Title: Plasma lipid composition of female non-transgenic mice on standard chow [1-255 of 510]

Blood plasma was collected by cardiac puncture from 26-week-old female non-transgenic C57BL/6 mice kept on standard chow, after a 6-hour fast. They served as controls for a cardiac-specific transgenic model of dilated cardiomyopathy. Lipids were measured by a targeted LC-MS/MS panel covering cholesterol, cholesteryl esters, glycerophospholipids, sphingolipids, acylglycerols and ether lipids.

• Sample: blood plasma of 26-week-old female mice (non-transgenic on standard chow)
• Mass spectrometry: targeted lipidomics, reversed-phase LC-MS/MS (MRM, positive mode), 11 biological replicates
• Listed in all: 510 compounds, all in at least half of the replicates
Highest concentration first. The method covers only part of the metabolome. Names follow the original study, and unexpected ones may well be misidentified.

CE 18:2; Cholesterol; CE 20:4; PC 16:0_18:2; CE 22:6; PC 18:0_18:2; PC 16:0_18:1; PC 16:0_20:4; TG 52:3; TG 52:2; CE 18:1; LPC 16:0; FA 18:1; PC 16:0_22:6; FA 16:0; TG 56:7; PC 18:0_20:4; FA 18:0; TG 52:4; LPC 18:2.
PI 18:0_20:4; TG 54:4; CE 20:5; LPC 18:0; TG 54:3; CE 16:0; TG 56:8; TG 54:5; TG 50:2; FA 18:2; TG 56:6; TG 54:6; CE 16:1; LPC 18:1; TG 58:8; PC 18:0_22:6; TG 58:9; SM 18:1;O2/16:0; CE 18:3; PC 18:1_18:2.
CE 20:3; PC 38:5; PC 18:0_18:1; TG 50:1; LPC 20:4; PC 16:0_20:3; TG 50:3; DG 18:1_18:1; TG 54:7; SM 18:1;O2/24:1; TG 58:10; TG 52:5; LPC 22:6; FA 22:6; TG 54:2; PC 16:0_16:0; PC 18:1_22:6; FA 16:1; PC 18:0_20:3; TG 56:9.
DG 16:0_18:1; FA 20:4; TG 52:1; PC 32:1; PC 18:2_18:2; PI 18:0_20:3; PC 16:0_20:5; PI 16:0_20:4; PC 16:0_18:3; CE 22:5; PE 16:0_22:6; DE 20:4; DG 18:1_22:6; LPC 20:3; TG 48:2; DG 18:1_18:2; TG 48:0; TG 51:2; TG 50:4; TG 48:1.
SM 42:3; PI 36:2; DG 16:0_18:2; PC 38:6; SM 18:1;O2/24:0; SM 18:1;O2/18:0 or SM 16:1;O2/20:0; PC 17:0_18:2; SM 40:1;O2; CE 17:1; FA 20:3; LPC 16:1; PI 38:5; CE 18:0; FA 18:3; LPE 16:0; PC 16:1_18:2; CE 15:0; PC 16:0_18:0; PC O-34:1; PC O-42:8.
PC O-38:5; DG 18:1_20:4; TG 53:2; DE 18:2; DE 22:6; DG 18:2_22:6; FA 22:5; PC 18:0_22:5 or PC 20:1_20:4; DG 18:0_18:1; PC O-16:0/20:4; LPE 18:0; CE 17:0; TG 50:0; TG 48:3; LPE 22:6; PC 18:1_18:1; PE P-16:0/22:6; PE P-18:0/22:6; SM 18:2;O2/16:0; LPC 18:3.
PC 38:2; SM 41:1;O2; DG 18:1_20:5; FA 22:4; PE 18:0_20:4; DG 16:0_22:6; TG 49:1; FA 20:5; PC 17:0_20:4; CE 22:6;O; Cer 18:1;O2/24:1; LPE 18:2; CE 18:2;O; SM 17:1;O2/16:0; DG 18:1_20:3; PC 33:1; FA 15:0; LPE 20:4; SM 18:2;O2/24:0; PC O-34:2.
DG 18:2_20:4; LPC 17:0; PI 18:0_18:1; CE 20:4;O; PE 16:0_20:4; DG 16:0_16:0; PC 17:0_18:1; LPE 18:1; LPC 20:5; PC 18:1_20:3; PC 16:1_22:6; PC 16:1_20:4; DG 18:0_18:2; PE 38:5; PC P-16:0/20:4; HexCer 18:1;O2/24:1; SM 17:1;O2/24:1; LPC O-16:0; TG 54:1; PE 18:0_18:2.
PE P-16:0/20:4; LPC 15:0; DG 16:1_18:1; TG 51:1; PC 33:2; SM 36:2;O2; PC 40:8; PE P-18:0/20:4; SM 18:2;O2/22:0; PE 18:0_22:6; SM 38:3;O2; PI 16:0_20:3; PC 14:0_16:0; PC O-16:0/22:6; FA 20:2; DG 18:1_18:3; DG 18:0_20:4; PC O-16:0/16:0; PE 16:0_18:2; PC 17:0_22:6.
PC 15-MHDA_18:2; LPC 22:5; Cer 18:1;O2/24:0; FA 17:1; HexCer 18:1;O2/24:0; PC 32:2; CE 22:4; SM 18:0;O2/16:0; DG 16:0_20:4; PE O-18:0/22:6; PC P-16:0/22:6; PI 18:1_18:2; DG 18:2_18:2; PE P-18:1/22:6; PC O-40:7; SM 38:1;O2; PE O-18:0/20:4; DE 18:1; TG 54:0; PI 34:1.
PI 18:0_22:6; LPC 14:0; SM 16:1;O2/24:1; PC O-18:0/20:4; PE P-18:0/18:2; HexCer 18:1;O2/22:0; PC P-16:0/18:2; TG 51:0; LPC 20:1; PE 18:1_22:6; PC O-18:0/18:2; LPC O-18:1; PC 18:0_22:5; LPC 19:0; SM 42:4; LPC 17:1; DE 20:5; Cer 18:1;O2/22:0; SM 35:1;O2; DG 18:1_22:5.
PC P-38:5; PE O-16:0/22:6; PE 18:1_18:2; SM 18:2;O2/23:0; PI 17:0_20:4; PE P-20:0/22:6; LPC 20:2; CE 20:2; PC 15-MHDA_20:4; PE P-16:0/18:2; PC 38:7; PE 16:0_18:1; LPI 20:4; DG 18:0_22:6; SM 18:1;O2/14:0 or SM 16:1;O2/16:0; CAR 18:1; PC 31:0; PC O-18:0/22:6; PC 15-MHDA_22:6; PE P-18:1/20:4.
PC 17:1_18:2; PC 15:0_20:3; PC O-18:1/18:2; PC P-18:0/22:6; SM 18:2;O2/20:0; PC 15-MHDA_18:1; TG O-52:1; LPC 20:0; DG 16:0_16:1; Cer 18:1;O2/23:0; SM 40:3;O2; HexCer 18:1;O2/18:0; PI 38:6; PC P-16:0/18:1; PC 15:0_20:4.

Cholesteryl linoleate (CE 18:2), free cholesterol and cholesteryl arachidonate lead the list, followed by linoleate-containing phosphatidylcholines. This is the pattern expected of lipoprotein-rich mouse plasma. Free fatty acids and lysophosphatidylcholines such as LPC 16:0 also rank fairly high.